## TMEM189 (Transmembrane protein 189) in Homo sapiens

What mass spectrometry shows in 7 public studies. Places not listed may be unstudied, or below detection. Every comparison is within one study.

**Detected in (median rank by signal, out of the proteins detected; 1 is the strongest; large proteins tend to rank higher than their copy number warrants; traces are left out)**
- BT-549 cells: no. 1800 of 7500 (1 study)
- ReN-derived astrocytes: no. 1200 of 2300 (1 study)
- brain microvascular endothelial cells: no. 2900 of 4400 (2 studies, 2400 to 3400)

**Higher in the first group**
- human Ff-I01 iPSCs differentiated into hepatocyte-like cells in 2D culture | day 4 of differentiation vs day 0 iPSCs | 2× (n=2)
- human Ff-I01 iPSCs differentiated into hepatocyte-like cells in 2D culture | day 7 of differentiation vs day 0 iPSCs | 1.7× (n=3)
- human Ff-I01 iPSCs differentiated into hepatocyte-like cells in 2D culture | day 9 of differentiation vs day 0 iPSCs | 1.8× (n=3)
- human Ff-I01 iPSCs differentiated into hepatocyte-like cells in 2D culture | day 11 of differentiation vs day 0 iPSCs | 2.3× (n=3); this study has 3 more such comparisons

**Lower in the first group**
- human PaTu-8902 pancreatic cancer cells | 500 nM brequinar (7 days) vs DMSO | 1.6× (n=3)

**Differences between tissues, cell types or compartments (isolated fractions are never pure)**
- Homo sapiens CD4+ T cells | membrane/organelle fraction vs cytosol, resting cells | 9.4× higher (n=3)